## Taf7l (TATA-box binding protein associated factor 7-like) in Rattus norvegicus

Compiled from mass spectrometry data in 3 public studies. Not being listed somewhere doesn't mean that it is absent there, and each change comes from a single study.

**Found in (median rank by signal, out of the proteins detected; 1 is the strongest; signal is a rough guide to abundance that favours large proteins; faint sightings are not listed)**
- Sertoli cells [rank 1500 of 4400 (1 study)]
- spermatids [rank 1600 of 4200 (1 study)]
- spermatocytes [rank 1700 of 4300 (1 study)]
- testis [rank 1800 of 4400 (2 studies, 1700 to 1900)]

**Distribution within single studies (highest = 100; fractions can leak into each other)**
- testis 100

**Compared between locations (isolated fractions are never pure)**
- Rattus norvegicus; testis vs kidney: quantified only in testis (n=4)